**GGH, Gamma-glutamyl hydrolase in Homo sapiens [Q92820] (entries 1 to 294 of 1176)**

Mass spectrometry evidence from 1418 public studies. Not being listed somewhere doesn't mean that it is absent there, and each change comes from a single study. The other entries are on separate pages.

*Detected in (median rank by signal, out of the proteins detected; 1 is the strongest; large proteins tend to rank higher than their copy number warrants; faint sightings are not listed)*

  sweat	#54 of 920 (2 studies, 51 to 56)
  TT cells	#180 of 8100 (1 study)
  skin epidermis	#38 of 240 (1 study)
  prostate tumor orthograft (Homo sapiens with Mus musculus)	#140 of 3000 (1 study)
  jejunum	#33 of 160 (1 study)
  JJN-3 cells	#270 of 8400 (1 study)
  retinal pigment epithelium	#260 of 7100 (1 study)
  PeTa cells	#200 of 3700 (1 study)
  hepatocyte-like cells	#190 of 3300 (1 study)
  stratum corneum	#150 of 1800 (2 studies, 47 to 260)
  telencephalic organoids	#280 of 5900 (1 study)
  Merkel cell carcinoma xenograft tumor (Homo sapiens with Mus musculus)	#380 of 11000 (1 study)
  NCI-H660 cells	#360 of 9500 (1 study)
  stem cell-derived islets	#280 of 4700 (1 study)
  double-positive cells	#350 of 5800 (1 study)
  neurons	#360 of 5800 (1 study)
  intracranial artery	#98 of 420 (1 study)
  MKL-1 cells (Homo sapiens with Merkel cell polyomavirus)	#310 of 3900 (1 study)
  choroid plexus organoids	#390 of 6300 (1 study)
  LS1034 cells	#440 of 7900 (1 study)
  circulating osteoprogenitor cells	#270 of 2900 (1 study)
  induced hepatocytes	#390 of 5900 (1 study)
  NP/inner annulus fibrosus	#160 of 990 (1 study)
  inner annulus fibrosus	#160 of 970 (1 study)
  pelvis	#380 of 5400 (1 study)
  kidney tubulointerstitium	#450 of 6800 (1 study)
  IVF culture medium	#54 of 90 (1 study)
  hepatic progenitor cells	#330 of 3400 (1 study)
  WaGa cells (Homo sapiens with Merkel cell polyomavirus)	#370 of 4200 (1 study)
  T-ALL cells	#520 of 7500 (1 study)
  vertebra	#450 of 5700 (1 study)
  hair shaft	#130 of 440 (3 studies, 60 to 130)
  feces	#150 of 610 (1 study)
  vertebra bone marrow	#460 of 5400 (1 study)
  cortical organoids	#450 of 4800 (5 studies, 370 to 770)
  UPMD2 cells	#360 of 3200 (1 study)
  differentiated neurons	#370 of 3200 (1 study)
  urine	#190 of 810 (14 studies, middle half 160 to 240)
  glioblastoma stem cells	#350 of 2900 (2 studies, 290 to 420)
  kidney	#360 of 3000 (9 studies, middle half 300 to 450)
  HepAD38 cells	#440 of 4400 (1 study)
  cerebral organoids	#490 of 5400 (9 studies, middle half 180 to 820)
  patient-derived tumoroids	#540 of 6600 (1 study)
  LPS141 cells	#540 of 6600 (1 study)
  pancreatic duct-like organoids	#480 of 5200 (2 studies, 120 to 840)
  kidney cortex	#460 of 4600 (2 studies, 450 to 470)
  MEL202 R625G-DEG cells	#600 of 7900 (1 study)
  AML blasts	#520 of 5800 (2 studies, 280 to 760)
  neutrophils	#390 of 3100 (4 studies, 310 to 600)
  medulloblastoma	#630 of 7700 (2 studies, 580 to 680)
  OE19 cells	#410 of 3200 (1 study)
  SeAx cells	#420 of 3500 (1 study)
  OMM2.3 cells	#420 of 3300 (1 study)
  liver metastasis	#620 of 7000 (1 study)
  blood neutrophils	#430 of 3500 (10 studies, middle half 360 to 540)
  OMM2.5 cells	#430 of 3400 (1 study)
  inner limiting membrane	#200 of 670 (1 study)
  patient-derived glioblastoma cells	#490 of 4100 (1 study)
  DKFZ-BT66 cells	#580 of 5700 (1 study)
  hESC-derived organoids	#650 of 7200 (1 study)
  medulloblastoma tumor	#710 of 8300 (1 study)
  MOLM-13 cells	#540 of 4800 (4 studies, 340 to 890)
  RS4;11 cells	#600 of 5800 (1 study)
  HEK293T cells (Homo sapiens with Severe acute respiratory syndrome coronavirus 2)	#570 of 5200 (1 study)
  iPSC-derived microglia	#550 of 4800 (4 studies, 410 to 1200)
  liver spheroids	#610 of 5900 (1 study)
  brainstem organoids	#430 of 3000 (1 study)
  UPMM3 cells	#450 of 3200 (1 study)
  colorectal cancer organoids	#540 of 4600 (4 studies, 100 to 620)
  leukemic stem/progenitor cells	#700 of 7800 (1 study)
  KG-1 cells	#630 of 6000 (1 study)
  enteroids	#640 of 6300 (1 study)
  nucleus pulposus	#240 of 830 (1 study)
  astrocytes (Homo sapiens with Human immunodeficiency virus 1 with Severe acute respiratory syndrome coronavirus 2)	#620 of 5600 (1 study)
  outer annulus fibrosus	#320 of 1500 (1 study)
  brain organoids (Homo sapiens with Oropouche virus)	#610 of 5200 (1 study)
  cervical squamous cell carcinoma cells	#670 of 6300 (1 study)
  epidermis	#270 of 1000 (3 studies, 260 to 1200)
  iPSC-derived dopaminergic neurons	#790 of 8800 (1 study)
  skin tumor	#500 of 3500 (2 studies, 320 to 690)
  sputum	#370 of 1800 (3 studies, 150 to 390)
  HCC1937 cells	#550 of 4100 (1 study)
  22Rv1 cells	#620 of 5200 (7 studies, 430 to 1200)
  lentoid bodies	#810 of 8700 (1 study)
  adipose tissue mast cells	#470 of 3000 (1 study)
  seminal plasma	#240 of 780 (1 study)
  glioma stem cells	#740 of 7000 (3 studies, 670 to 1300)
  mobilized peripheral blood CD34+ cells	#800 of 8300 (1 study)
  LS180 cells	#920 of 11000 (1 study)
  vertebral bone marrow	#250 of 760 (1 study)
  alveoli	#340 of 1400 (1 study)
  pelvis bone marrow	#670 of 5500 (1 study)
  podocytes	#470 of 2700 (2 studies, 310 to 630)
  iPSC-derived midbrain dopaminergic neurons	#750 of 6800 (2 studies, 340 to 1200)
  92-1 cells	#490 of 2900 (1 study)
  HMC3 cells	#820 of 8100 (2 studies, 730 to 910)
  AC16 cells (Homo sapiens with Severe acute respiratory syndrome coronavirus 2)	#600 of 4400 (1 study)
  iPSC-derived midbrain progenitor cells	#750 of 6700 (1 study)
  aqueous humor	#260 of 780 (5 studies, 190 to 380)
  ARPE-19 cells	#750 of 6600 (2 studies, 660 to 840)
  MEG-01 cells	#790 of 7300 (2 studies, 560 to 1000)
  prostate cancer cells	#780 of 7100 (3 studies, 770 to 1100)
  MV4-11 cells	#740 of 6300 (6 studies, 570 to 1000)
  U251 cells	#690 of 5400 (3 studies, 370 to 2300)
  pancreatic β-like cell spheroids	#450 of 2400 (1 study)
  tubulointerstitium	#340 of 1300 (1 study)
  placenta barrier model	#790 of 7000 (1 study)
  sperm	#480 of 2600 (9 studies, middle half 280 to 1300)
  iPSC-derived retinal pigment epithelium	#830 of 7600 (1 study)
  N/TERT-1 keratinocytes	#790 of 6900 (1 study)
  iPSC-derived myoblasts	#730 of 5700 (1 study)
  SK-MEL-28 cells	#810 of 7000 (2 studies, 770 to 850)
  jejunal enteroids	#800 of 6700 (1 study)
  1411H cells	#440 of 2100 (1 study)
  iPSC-derived endothelial cells	#800 of 6700 (1 study)
  differentiated neural progenitor cells	#760 of 5900 (1 study)
  astrocytes (Homo sapiens with Severe acute respiratory syndrome coronavirus 2)	#740 of 5600 (1 study)
  epiretinal membrane	#340 of 1200 (1 study)
  THP-1 cells (Homo sapiens with Semliki Forest virus)	#700 of 4900 (1 study)
  SET-2 cells	#760 of 5900 (1 study)
  CD8+ T cell clones	#530 of 2800 (1 study)
  WM239A cells	#840 of 7200 (1 study)
  kidney organoids	#620 of 3800 (2 studies, 500 to 740)
  SW480 cells	#810 of 6500 (9 studies, middle half 670 to 1000)
  colon goblet cells	#830 of 6800 (1 study)
  naive B cells	#430 of 1800 (1 study)
  rectal cancer	#640 of 4000 (1 study)
  cholangiocytes	#880 of 7500 (1 study)
  small airway	#520 of 2600 (1 study)
  giant cell tumor of bone cells	#860 of 7000 (1 study)
  prostate cancer organoids	#860 of 7100 (1 study)
  T47D cells	#670 of 4300 (8 studies, middle half 560 to 780)
  semen	#370 of 1300 (2 studies, 300 to 430)
  peripheral blood leukemia cells	#780 of 5600 (3 studies, 600 to 790)
  KYSE-270 cells	#950 of 8300 (1 study)
  786-O cells	#320 of 920 (2 studies, 110 to 530)
  Ewing sarcoma cells	#900 of 7300 (1 study)
  pancreatic cancer cell lines	#630 of 3500 (1 study)
  SW620 cells	#860 of 6500 (5 studies, 660 to 1100)
  OKF6/TERT1 cells	#680 of 4100 (1 study)
  proximal tubular epithelial cells	#850 of 6400 (1 study)
  iPSC-derived neural cells	#970 of 8300 (1 study)
  KCNR cells	#1000 of 8700 (1 study)
  SKOV3-IP1 cells	#860 of 6300 (1 study)
  Huh7 xenograft tumor (Homo sapiens with Mus musculus)	#720 of 4400 (1 study)
  glomerulus	#520 of 2300 (2 studies, 250 to 790)
  iPSC-derived astrocytes (Homo sapiens with JC polyomavirus)	#940 of 7600 (1 study)
  neural stem cells	#1000 of 8400 (2 studies, 490 to 1500)
  skin mast cells	#600 of 2900 (1 study)
  KG-1a cells	#860 of 6000 (1 study)
  peripheral blood AML blasts	#820 of 5500 (1 study)
  exocrine pancreas parenchyma	#550 of 2500 (1 study)
  IMR-90 cells	#960 of 7500 (1 study)
  skin-derived mast cells	#710 of 4100 (1 study)
  ML-2 cells	#860 of 5800 (1 study)
  Ewing sarcoma xenograft tumors (Homo sapiens with Mus musculus)	#850 of 5600 (1 study)
  GP2d cells	#910 of 6200 (1 study)
  Huh7 cells (Homo sapiens with Dengue virus)	#490 of 1800 (1 study)
  CD4+ CAR-T cells	#820 of 5100 (1 study)
  pluripotent stem cell-derived neurons	#740 of 4100 (1 study)
  cerebrospinal fluid	#350 of 890 (20 studies, middle half 320 to 420)
  iPSC-derived podocytes	#680 of 3400 (1 study)
  organotypic epidermis	#960 of 6700 (1 study)
  surgical drain fluid	#480 of 1700 (1 study)
  diffuse intrinsic pontine glioma cells	#600 of 2600 (1 study)
  HEL92.1.7 cells	#910 of 5800 (1 study)
  testis	#900 of 5700 (1 study)
  SK-N-BE(2) cells	#970 of 6600 (2 studies, 840 to 1100)
  MFM223 and MDA-MB-231 cells	#1000 of 6900 (1 study)
  colon organoids	#690 of 3300 (3 studies, 400 to 2200)
  LP-1 cells	#1100 of 8100 (1 study)
  H1299 cells	#1000 of 7300 (3 studies, 310 to 2300)
  follicular fluid	#380 of 980 (1 study)
  cortical plate	#620 of 2600 (1 study)
  OVCAR-8 cells	#950 of 6000 (3 studies, 940 to 1500)
  blood outgrowth endothelial cells	#1100 of 8300 (1 study)
  HepaRG cells	#580 of 2200 (3 studies, 470 to 800)
  iPSC-derived cardiac cells	#1000 of 6800 (1 study)
  blood plasma	#290 of 540 (16 studies, middle half 250 to 330)
  LGG275 astrocytoma cells	#900 of 5300 (1 study)
  SH-SY5Y cells	#1100 of 7300 (14 studies, middle half 990 to 1400)
  saliva	#390 of 970 (2 studies, 230 to 540)
  adrenal medulla	#610 of 2400 (1 study)
  H1944 cells	#640 of 2700 (1 study)
  SU.86.86 cells	#1100 of 7900 (1 study)
  UPMM2 cells	#680 of 3000 (1 study)
  midbrain organoids	#830 of 4400 (2 studies, 340 to 1300)
  2-cell embryo	#980 of 6100 (1 study)
  intestinal epithelial cell monolayers	#930 of 5500 (1 study)
  BT-474 cells	#960 of 5800 (4 studies, 710 to 1100)
  IGROV1 cells	#910 of 5200 (1 study)
  HepG2 cells	#970 of 5800 (21 studies, middle half 620 to 1700)
  cultured adipocytes	#980 of 6000 (1 study)
  gastric tumor stroma	#500 of 1500 (1 study)
  monocytes (Homo sapiens with Zika virus)	#680 of 2800 (1 study)
  blood serum	#280 of 480 (6 studies, 170 to 380)
  glioblastoma cells	#1000 of 6400 (5 studies, 490 to 2000)
  gingival crevicular fluid	#380 of 880 (1 study)
  DKFZ-BT40 cells	#970 of 5600 (1 study)
  gastric tumor tissue	#500 of 1500 (1 study)
  uterine fluid	#640 of 2400 (1 study)
  drain fluid	#500 of 1500 (1 study)
  liver	#890 of 4700 (21 studies, middle half 730 to 1100)
  bone marrow	#810 of 3800 (2 studies, 450 to 1200)
  germinal vesicle oocytes	#1000 of 6000 (1 study)
  arterial media	#340 of 670 (1 study)
  OCI-AML5 cells	#1000 of 5900 (1 study)
  HEL cells	#970 of 5500 (1 study)
  HT-1080 cells	#930 of 5000 (5 studies, 780 to 1700)
  vitreous humor	#320 of 600 (2 studies, 300 to 340)
  OPM-2 cells	#1200 of 8100 (1 study)
  ERα-CALUX cells	#910 of 4700 (1 study)
  wound fluid	#360 of 750 (1 study)
  bone marrow leukemic blasts	#620 of 2200 (1 study)
  HUVEC	#1100 of 6300 (6 studies, 490 to 1700)
  AC16 cells	#1100 of 6500 (2 studies, 520 to 1600)
  HFFF2 cells (Homo sapiens with Human betaherpesvirus 5)	#1100 of 6800 (1 study)
  hepatocytes	#800 of 3500 (7 studies, 660 to 1100)
  hepatocyte spheroids	#760 of 3200 (3 studies, 600 to 860)
  skull	#880 of 4200 (2 studies, 790 to 960)
  NCI-H2030 cells	#1000 of 5600 (2 studies, 990 to 1000)
  iPSC-derived neurons	#1100 of 6800 (6 studies, 920 to 2000)
  pancreatic stroma	#610 of 2000 (1 study)
  epidermis of skin equivalent	#820 of 3700 (1 study)
  colorectal tumor	#860 of 4000 (5 studies, 480 to 1100)
  CD34+ bone marrow cells	#870 of 4100 (1 study)
  astrocytes	#860 of 4000 (2 studies, 500 to 1200)
  lymphoma cell lines	#1300 of 9100 (1 study)
  Hs 578T cells	#1000 of 5600 (2 studies, 790 to 1300)
  HFF-1 cells (Homo sapiens with Human betaherpesvirus 5)	#980 of 5100 (1 study)
  epithelium overlying fibroblastic foci	#690 of 2500 (1 study)
  blastocyst	#1000 of 5800 (1 study)
  cortical neurons	#640 of 2200 (1 study)
  air-liquid interface bronchial epithelial cultures (Homo sapiens with Rhinovirus C)	#600 of 1900 (1 study)
  3D bone model	#800 of 3300 (1 study)
  trophoblast stem cells	#1000 of 5200 (2 studies, 800 to 1200)
  colon	#920 of 4400 (7 studies, 880 to 1700)
  induced neurons	#1100 of 5900 (5 studies, 290 to 1700)
  mammary epithelial and breast cancer cell lines	#920 of 4300 (1 study)
  low-grade serous ovarian carcinoma cell lines	#1000 of 5500 (1 study)
  SK-MEL-2 cells	#1100 of 6600 (1 study)
  BE(2)-C cells	#1200 of 7400 (1 study)
  limbal epithelial stem cells	#910 of 4100 (1 study)
  Calu-3 cells (Homo sapiens with Severe acute respiratory syndrome coronavirus 2)	#1200 of 7400 (4 studies, 1100 to 1800)
  Flp-In T-REx 293 cells	#1300 of 8300 (1 study)
  AMO-1 cells	#900 of 3900 (2 studies, 460 to 1300)
  dental pulp stem cells	#950 of 4400 (1 study)
  AGS cells	#1000 of 5300 (3 studies, 760 to 1900)
  SK-N-BE(2) cells (Homo sapiens with Human alphaherpesvirus 3)	#1100 of 5600 (1 study)
  low-density neutrophils	#830 of 3200 (1 study)
  cultured cancer cells	#1300 of 8300 (1 study)
  iPSC-derived macrophages	#1100 of 5300 (3 studies, 650 to 1500)
  SD-1 cells	#1100 of 5700 (1 study)
  placenta	#660 of 2100 (2 studies, 410 to 920)
  Calu-3 cells	#1300 of 7400 (2 studies, 880 to 1700)
  neural progenitor cells	#1200 of 6500 (4 studies, 350 to 1600)
  head and neck squamous cell carcinoma tumor	#1400 of 9200 (1 study)
  BT40 cells	#1000 of 4600 (1 study)
  KBM-7 cells	#1300 of 7500 (1 study)
  EOL-1 cells	#1100 of 5900 (1 study)
  cerebellum	#920 of 3700 (5 studies, 800 to 1600)
  RD cells	#1300 of 7700 (2 studies, 940 to 1700)
  UT-7 cells	#1200 of 5900 (1 study)
  mesangial cells	#1200 of 6800 (1 study)
  Huh7 cells (Homo sapiens with Severe acute respiratory syndrome coronavirus 2)	#1200 of 5900 (2 studies, 950 to 1400)
  microglia	#1300 of 7200 (1 study)
  SIG-M5 cells	#1200 of 5800 (1 study)
  LN-229 cells	#820 of 2900 (1 study)
  kidney tubules	#1100 of 5000 (1 study)
  Jurkat cells	#1200 of 5900 (18 studies, middle half 930 to 1600)
  HSMM-C3 cells	#980 of 4100 (1 study)
  pancreatic stellate cells	#990 of 4200 (1 study)
  kidney tubular epithelial cells	#1500 of 9200 (1 study)
  PNT1A cells	#1100 of 5300 (1 study)
  MAST109 cells	#1400 of 8700 (1 study)
  honeycomb cyst airway	#910 of 3500 (1 study)
  cancer-associated fibroblasts	#1300 of 6700 (2 studies, 690 to 1800)
  gingival crevicular fluid (Homo sapiens with microbial community)	#760 of 2500 (1 study)
  umbilical vein endothelial cells	#1200 of 5600 (4 studies, 1000 to 1500)
  ovarian tumor	#1300 of 7300 (3 studies, 600 to 2100)
  SNU-C5 cells (Homo sapiens with Escherichia coli)	#1500 of 9100 (1 study)
  A549 cells (Homo sapiens with Human adenovirus C serotype 5)	#1200 of 5600 (1 study)
  T-REx-293 cells	#1300 of 7100 (2 studies, 1200 to 1400)
  colon mucosa	#960 of 3700 (4 studies, 770 to 1200)
  U-87 MG cells	#1300 of 7400 (3 studies, 1300 to 1600)
  monocytes	#850 of 2900 (4 studies, 510 to 1700)
  cardiac microtissues	#830 of 2800 (1 study)
  fibroblasts (Homo sapiens with Human betaherpesvirus 5)	#1300 of 6900 (1 study)
  cardiac endothelial cells	#1400 of 8400 (1 study)
  endothelial colony forming cells	#1400 of 8300 (1 study)
  SK-N-SH cells (Homo sapiens with Severe acute respiratory syndrome coronavirus 2)	#1100 of 4600 (1 study)
  acute myeloid leukemia cells	#1000 of 4300 (1 study)
  C3A cells	#940 of 3400 (1 study)
  osteosarcoma cells	#1300 of 7100 (1 study)